Title: AEBP2, Zinc finger protein AEBP2 in Homo sapiens

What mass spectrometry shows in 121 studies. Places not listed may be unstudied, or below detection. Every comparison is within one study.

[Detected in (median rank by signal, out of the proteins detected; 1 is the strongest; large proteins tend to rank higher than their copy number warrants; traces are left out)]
K029A cells; no. 2900 of 6600 (1 study)
hCMEC/D3 cells; no. 2100 of 3200 (1 study)
SEM cells; no. 3300 of 8100 (1 study)
KM12 cells; no. 3400 of 6700 (1 study)
prostate cancer cells; no. 4100 of 9600 (1 study)
Flp-In T-REx 293 cells; no. 3800 of 8300 (1 study)
HL-60 cells; no. 2600 of 3800 (1 study)
induced pluripotent stem cells; no. 3800 of 7900 (6 studies, 2600 to 5800)
UM-UC-3 cells; no. 3100 of 5200 (1 study)
NT2-D1 cells; no. 3200 of 4800 (1 study)
trophectoderm-like cells; no. 4300 of 8600 (1 study)
CD8+ CAR-T cells; no. 3700 of 6400 (1 study)
HCCLM3 cells; no. 3600 of 5800 (1 study)
Jurkat cells; no. 4200 of 7700 (3 studies, 3500 to 5600)
AsPC-1 cells; no. 4000 of 6700 (1 study)
HAP1 cells; no. 4100 of 7200 (7 studies, 2100 to 6200)
HEK293T cells; no. 4200 of 7700 (8 studies, middle half 3700 to 4900)
head and neck squamous cell carcinoma tumor; no. 4700 of 9200 (1 study)
T-ALL cells; no. 4300 of 7500 (1 study)
lymphoma cell lines; no. 4800 of 9100 (1 study)
SUM159PT cells; no. 4100 of 6400 (1 study)
CD4+ T cells; no. 4500 of 7700 (1 study)
THP-1 cells; no. 4100 of 6400 (1 study)
RKO cells; no. 4400 of 7000 (1 study)
HT-1080 cells; no. 4900 of 8900 (1 study)
cancer cell lines; no. 4300 of 6600 (1 study)
A549 cells; no. 4700 of 7700 (4 studies, 3400 to 5100)
Flp-In 293 cells; no. 4700 of 7700 (1 study)
PSN1 cells; no. 5000 of 8900 (1 study)
HEK293 cells; no. 4800 of 7700 (9 studies, middle half 4100 to 5100)
T-REx-293 cells; no. 5200 of 8900 (1 study)
D283 Med cells; no. 5400 of 9600 (1 study)
embryonic stem cells; no. 4900 of 7900 (2 studies, 4200 to 5600)
A375 cells; no. 5100 of 8500 (2 studies, 5000 to 5200)
MIA PaCa-2 cells; no. 5200 of 8600 (1 study)
HCT116 cells; no. 5200 of 8800 (4 studies, 3900 to 5500)
LNCaP cells; no. 5300 of 8800 (1 study)
embryoid bodies; no. 5600 of 9500 (1 study)
Ramos cells; no. 4800 of 6800 (1 study)
Merkel cell carcinoma xenograft tumor (Homo sapiens with Mus musculus); no. 6000 of 11000 (1 study)
MV4-11 cells; no. 5000 of 7400 (1 study)
A2780 cells; no. 5100 of 7300 (1 study)
OVCAR-3 cells; no. 5700 of 8700 (2 studies, 5100 to 6400)
HEK293 Flp-In cells; no. 5800 of 8400 (1 study)
SNU-C5 cells (Homo sapiens with Escherichia coli); no. 6000 of 9100 (1 study)
1321N1 cells; no. 7300 of 11000 (1 study)
Huh7 cells; no. 7300 of 11000 (1 study)

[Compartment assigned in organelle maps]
nucleus; U2OS cells, NCI-H1975 cells, NCI-H2009 cells, NCI-H727 cells

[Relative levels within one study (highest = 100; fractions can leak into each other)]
esophagus cancer cell lines 100, bone cancer cell lines 90, urinary tract cancer cells 85, upper aerodigestive tract cancer cell lines 80, down to thyroid cancer cells 38
HCC1937 cells 100, HCC1187 cells 80, HCC1569 cells 74, LCC2 cells 69, down to SK-BR-3 cells 53
CAL-51 cells 100, SUM149PT cells 79, HCC38 cells 72, MCF7 cells 53, down to MDA-MB-157 cells 28
fractions of neural stem cells: nucleus 100, whole 47, cytosol 38

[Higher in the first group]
human A375 melanoma cells | gemcitabine (20 nM, 24 h) vs untreated | 1.9-fold (n=3)
primary B cells isolated from human peripheral blood and cultured | EBV infection (2 days) vs uninfected | 2-fold (n=3)
primary B cells isolated from human peripheral blood and cultured | EBV infection (4 days) vs uninfected | 3.3-fold (n=3)
primary B cells isolated from human peripheral blood and cultured | EBV infection (7 days) vs uninfected | 2.2-fold (n=3)
primary B cells isolated from human peripheral blood and cultured | EBV infection (14 days) vs uninfected | 2-fold (n=3)
primary B cells isolated from human peripheral blood and cultured | EBV infection (28 days) vs uninfected | 2.1-fold (n=3)
human K029A melanoma cells | pitavastatin plus GGPP vs pitavastatin alone, in BRAF-inhibitor resistant cells | 1.4-fold (n=3)
early-stage non-small cell lung cancer tumours | squamous cell carcinoma vs adenocarcinoma | 1.7-fold (n=32)
early-stage non-small cell lung cancer tumours | large cell neuroendocrine carcinoma vs adenocarcinoma | 1.6-fold (n=10)
IL-2 expanded human MAIT cells isolated from blood and cultured | stimulation (anti-CD3/CD28, IL-12, IL-18, 18 h) vs IL-2 only | 2.4-fold (n=4)

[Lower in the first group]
human A375 melanoma cells | CR-1-31-B (10 nM, 36 h) vs DMSO | 1.9-fold (n=4)
human A431 epidermoid carcinoma cells | gefitinib (48 h) vs untreated, both with control siRNA | 1.4-fold (n=3)
human Calu-3 cells | SARS-CoV-2 infection (24 h) vs mock | 1.4-fold (n=3)
10-week cortical organoids differentiated from human induced pluripotent stem cells vs human induced pluripotent stem cells (UCLiOO017-A-1 line) | cortical organoids (IDMA medium) vs undifferentiated iPSCs | quantified only in iPSC (n=3)
cultured human cells | covalent PIN1 inhibitor CL41 vs DMSO | 1.7-fold (n=2)
embryoid bodies differentiated from human hi12 iPSCs vs human hi12 induced pluripotent stem cells | embryoid bodies vs iPSCs | 1.6-fold (n=3)
embryoid bodies differentiated from human HS980 embryonic stem cells vs human HS980 embryonic stem cells | embryoid body differentiation vs undifferentiated stem cells | 1.4-fold (n=3)
human HEK cells with inducible His-tagged SPG7 | doxycycline-induced SPG7 E409Q vs uninduced (DMSO) | 1.5-fold (n=5)
human HEK293T cells | abasic-modified miR-34a vs negative control siRNA | 1.3-fold (n=5)
human HEK293T cells | cysteine-free medium vs complete medium (24 h) | 1.8-fold (n=4)
human HEK293T cells | MG132 vs DMSO in complete medium | 1.6-fold (n=4)
CD34-positive hematopoietic stem cells from mobilized peripheral blood of healthy donors, expanded in vitro | 14 days on 2D polystyrene vs day 0 | 3-fold (n=4)
CD34-positive hematopoietic stem cells from mobilized peripheral blood of healthy donors, expanded in vitro | 14 days on 3D PDMS scaffolds vs day 0 | 3.7-fold (n=4)
human HT-1080 fibrosarcoma cells | RSL3 vs vehicle (DMSO) | 1.5-fold (n=3)
human HT29 colorectal cancer cells | PHD2 and GSTP1 double knockout vs control | 1.8-fold (n=3)
NP-40-soluble fraction of human IMR90 lung fibroblasts | replicative senescent vs proliferative | 1.5-fold (n=4)
proliferative early-passage human IMR90 lung fibroblasts | Inflachromene (5 days) vs untreated | quantified only in untreated (n=3)
proliferative early-passage human IMR90 lung fibroblasts | serum starvation (0.01% FBS, 1 day) vs complete medium | 2-fold (n=3)
induced hepatocytes differentiated from human iPSCs in culture vs human induced pluripotent stem cells | induced hepatocytes vs iPSCs, both control | 2-fold (n=5)
human iPSC-derived cells carrying doxycycline-inducible NGN2, cultured feeder-free | day 7 of neuronal induction vs undifferentiated iPSCs | quantified only in iPSC (n=3)
human iPSC-derived cells carrying doxycycline-inducible NGN2, cultured feeder-free | day 14 of neuronal induction vs undifferentiated iPSCs | quantified only in iPSC (n=3)
human iPSC-derived cardiomyocytes | day 60 vs day 5 of maturation, wild type | quantified only in WT day 5 (n=3)
human iPSC-derived endothelial cells vs human induced pluripotent stem cells | iPSC-derived endothelial cells (day 21) vs undifferentiated iPSCs | 12-fold (n=3)
human induced pluripotent stem cells differentiated into keratinocytes in culture | day 17 of differentiation vs day 0 | 3.1-fold (n=5)
human KOLF2.1J iPSCs differentiated into neurons in culture | day 3 of neuronal differentiation vs undifferentiated iPSCs | 3-fold (n=5)
human KOLF2.1J iPSCs differentiated into neurons in culture | day 7 of neuronal differentiation vs undifferentiated iPSCs | 10-fold (n=5)
human KOLF2.1J iPSCs differentiated into neurons in culture | day 21 of neuronal differentiation vs undifferentiated iPSCs | 4400-fold (n=5)
human K029A melanoma cells | pitavastatin (24 h) vs DMSO, in BRAF-inhibitor resistant cells | 1.4-fold (n=3)
human K029A melanoma cells | chronic BRAF-inhibitor resistant vs parental, both DMSO-treated | 1.4-fold (n=3)
human LNCaP cells | compound T (48 h) vs DMSO | quantified only in LNCaP DMSO (n=3)
human MCF7 breast cancer cells | STARD7 shRNA knockdown vs control shRNA | quantified only in control (n=3)
human MCF7 breast cancer cells | long-term estrogen-deprived (LTED) vs parental, both serum-starved and unstimulated | quantified only in parental 0 min (n=3)
human MCF7 breast cancer cells | long-term estrogen-deprived (LTED) cells in their own estrogen-free medium vs parental cells in normal medium | 2.3-fold (n=3)
human MCF7 breast cancer cells | tamoxifen-resistant (TAMR) cells with 4-hydroxytamoxifen vs parental cells in normal medium | 1.6-fold (n=3)
human MDA-MB-231 triple-negative breast cancer cells | cisplatin-resistant vs cisplatin-sensitive | 1.6-fold (n=3)
human MDA-MB-231 breast cancer cells | palbociclib (7 days) vs DMSO, in serum-containing medium | 2.1-fold (n=2)
human MDA-MB-231 breast cancer cells | palbociclib (7 days) vs DMSO, serum-free medium for the last 24 h | 2.4-fold (n=3)
human MDA-MB-231BR breast cancer cells | Plasmax vs DMEM culture medium | quantified only in DMEM (n=3)
human MM.1S multiple myeloma cells | E14 (1 µM, 18 h) vs DMSO | 2.2-fold (n=4)
human NCI-H1944 lung adenocarcinoma cells | IFN-γ (48 h) vs no IFN-γ, both with PTP4A1 siRNA | 1.4-fold (n=3)
human NCI-H660 cells | compound T (48 h) vs DMSO | 1.7-fold (n=3)
human OMM2.5 uveal melanoma cells expressing Cas9 with a doxycycline-inducible CDS2 sgRNA | doxycycline-induced CDS2 knockout vs DMSO vehicle | 2.1-fold (n=3)
human PaTu-8902 pancreatic cancer cells | 5 uM brequinar (7 days) vs DMSO | 1.4-fold (n=3)
human PC3 cells | compound T (48 h) vs DMSO | quantified only in PC3 DMSO (n=3)
human SW1222 colorectal cancer cells | hypoxia vs normoxia, both at pH 7.4 | 2.2-fold (n=3)
human SW1222 colorectal cancer cells | hypoxia vs normoxia, both at pH 6.4 | 4.7-fold (n=3)
human SW1222 colorectal cancer cells | acidic pH 6.4 vs pH 7.4, both in hypoxia | 3.7-fold (n=3)
PMA-differentiated human THP-1 macrophages | MVA infection (12 h) vs mock-infected (12 h) | 1.6-fold (n=2)
PMA-differentiated human THP-1 macrophages | MVA infection with cytosine arabinoside (12 h) vs mock-infected (12 h) | 1.6-fold (n=2)
human naive pluripotent stem cells differentiated in 2D culture toward trophectoderm | 2% DMSO vs N2B27 medium without DMSO | 1.6-fold
human VL-17A cells (HepG2 derivative overexpressing alcohol dehydrogenase and CYP2E1) | 100 mM ethanol for 48 h vs untreated | 1.7-fold (n=5)

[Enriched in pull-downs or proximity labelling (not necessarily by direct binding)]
anti-EZH2 pull-downs from human DIPG007 diffuse midline glioma cells vs anti-IgG control pull-downs from human DIPG007 diffuse midline glioma cells | EZH2 pull-down vs IgG control | quantified only in EZH2 IP (n=3)
anti-EED pull-downs from human fibroblasts vs anti-IgG pull-downs from human fibroblasts | EED pull-down vs IgG control, cycling cells | quantified only in Cycling EED (n=3)
anti-EZH1 pull-downs from human fibroblasts vs anti-IgG pull-downs from human fibroblasts | EZH1 pull-down vs IgG control, cycling cells | quantified only in Cycling EZH1 (n=3)
anti-EZH1 pull-downs from human fibroblasts vs anti-IgG pull-downs from human fibroblasts | EZH1 pull-down vs IgG control, quiescent cells | quantified only in Quiescent EZH1 (n=3)
Strep-Tactin pull-downs from human HEK293T cell lysate | H1.2 pull-down vs empty beads | quantified only in H1.2 (n=3)
Strep-tag pull-downs from human HEK293T cell lysate with recombinant H1.2 bait vs Strep-tag pull-downs from human HEK293T cell lysate with no bait protein | H1.2 pull-down vs beads only | quantified only in H1.2 wild-type (n=3)
immunoprecipitates from human LM MEL45 melanoma cells | anti-EZH2 pull-down vs IgG control | quantified only in EZH2 IP (n=3)
human NCI-H69 small cell lung cancer cells | EZH2 ProtA-TurboID vs IgG control, after DMSO | 15-fold (n=3)
anti-FLAG pull-downs from nuclear extracts of human U2OS cells | Flag-EZH2 pull-down vs untagged control, wild-type cells | quantified only in EZH2-Flag WT (n=3)

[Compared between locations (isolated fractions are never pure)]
Homo sapiens | HUVECs vs iPSCs | 4.7-fold lower (n=3)
human neural stem cells | nucleus vs whole cell input | 2.1-fold higher (n=4)
human neural stem cells | nucleus vs cytosol | 2.6-fold higher (n=4)

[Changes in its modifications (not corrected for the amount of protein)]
S141 phosphorylation (Q6ZN18): human PANC-1 pancreatic carcinoma cells | vvDD-IL2 vaccinia virus infection vs mock | 1.4-fold lower (n=4)
S18 phosphorylation (Q6ZN18): human OVCAR5 ovarian cancer cells | cisplatin for 24 h vs untreated, V5 control cells | 1.5-fold lower (n=4)
S18 phosphorylation (Q6ZN18): human OVCAR5 ovarian cancer cells | cisplatin for 24 h vs untreated, V5-CT45 cells | 1.7-fold lower (n=4)
S18 phosphorylation (Q6ZN18): human SW-480 colorectal adenocarcinoma cells | LB-100 (4 µM, 12 h) vs untreated | 1.7-fold lower (n=4)
S18 and/or S24 phosphorylation (Q6ZN18): human A549-ACE2 cells | SARS-CoV-2 infection (24 h) vs mock | 3-fold lower (n=3)
S206 phosphorylation (Q6ZN18): human BT-474 cells | 10% serum (10 min) vs untreated | 1.6-fold higher (n=4)
S206 phosphorylation (Q6ZN18): human DLD-1 cells | 10% serum (10 min) vs untreated | 1.5-fold higher (n=4)
S206 phosphorylation (Q6ZN18): human HaCaT cells | 10% serum (10 min) vs untreated | 1.7-fold higher (n=4)
S206 phosphorylation (Q6ZN18): human U2OS cells | longdaysin (10 µM, 48 h) vs DMSO | 1.8-fold higher (n=3)
S210 phosphorylation (Q6ZN18): human HCT116 cells | Salmonella infection (30 min) vs uninfected | 1.5-fold higher (n=3)
S211 phosphorylation (Q6ZN18): human HCT116 cells | Salmonella infection (30 min) vs uninfected | 1.8-fold higher (n=3)
S211 phosphorylation (Q6ZN18): human HCT116 cells | Salmonella infection (2 h) vs uninfected | 1.6-fold higher (n=3)
S24 phosphorylation (Q6ZN18): human HCT116 cells | Salmonella infection (30 min) vs uninfected | 1.6-fold lower (n=3)
S24 phosphorylation (Q6ZN18): human Jurkat T cells | activation for 6 h vs unstimulated | 3.5-fold higher (n=3)
S24 phosphorylation (Q6ZN18): human Jurkat T cells | activation for 18 h vs unstimulated | 2.6-fold higher (n=3)
S24 phosphorylation (Q6ZN18): human retinal pigment epithelial cells | okadaic acid vs untreated | 1.3-fold lower (n=3)
S24 phosphorylation (Q6ZN18): human RPE-1 retinal pigment epithelial cells | DYRK1A(WT)-SFB overexpression vs parental | 1.6-fold lower (n=4)
S24 phosphorylation (Q6ZN18): human RPE-1 retinal pigment epithelial cells | kinase-dead DYRK1A(K188R)-SFB vs wild-type DYRK1A-SFB overexpression | 2-fold higher (n=4)
S24 phosphorylation (Q6ZN18): human SW-480 colorectal adenocarcinoma cells | LB-100 (4 µM, 12 h) vs untreated | 1.7-fold lower (n=4)
S371 phosphorylation (Q6ZN18): human Jurkat T cells | activation for 18 h vs unstimulated | 8.9-fold lower (n=3)
S371 phosphorylation (Q6ZN18): human PANC-1 pancreatic carcinoma cells | vvDD-IL2 vaccinia virus infection vs mock | 1.4-fold lower (n=4)
S371 phosphorylation (Q6ZN18): human retinal pigment epithelial cells | USP7 inhibitor (2 h) vs untreated | 1.5-fold lower (n=3)
S371 phosphorylation (Q6ZN18): human retinal pigment epithelial cells | USP7 inhibitor (4 h) vs untreated | 1.5-fold lower (n=2)
S371 phosphorylation (Q6ZN18): human retinal pigment epithelial cells | okadaic acid vs untreated | 1.7-fold lower (n=3)
S371 phosphorylation (Q6ZN18): human pluripotent stem cells differentiating into cerebral organoids | 4 days vs 0 min of differentiation | 2.4-fold lower (n=4)
S371 phosphorylation (Q6ZN18): human pluripotent stem cells differentiating into cerebral organoids | 8 days vs 0 min of differentiation | 3-fold lower (n=4)
S390 phosphorylation (Q6ZN18): human HCT116 cells | Salmonella infection (2 h) vs uninfected | 1.7-fold lower (n=3)
S390 phosphorylation (Q6ZN18): human OVCAR5 ovarian cancer cells | cisplatin for 24 h vs untreated, V5 control cells | 3.5-fold lower (n=4)
S390 phosphorylation (Q6ZN18): human OVCAR5 ovarian cancer cells | cisplatin for 24 h vs untreated, V5-CT45 cells | quantified only in CT45 untreated (n=4)
S390 phosphorylation (Q6ZN18): human retinal pigment epithelial cells | USP7 inhibitor (2 h) vs untreated | 1.4-fold higher (n=3)
S390 phosphorylation (Q6ZN18): human pluripotent stem cells differentiating into cerebral organoids | 4 days vs 0 min of differentiation | 1.6-fold lower (n=4)
S390 phosphorylation (Q6ZN18): human pluripotent stem cells differentiating into cerebral organoids | 8 days vs 0 min of differentiation | 1.8-fold lower (n=4)
T6 phosphorylation (Q6ZN18): human Jurkat T cells | activation for 6 h vs unstimulated | 3.8-fold higher (n=3)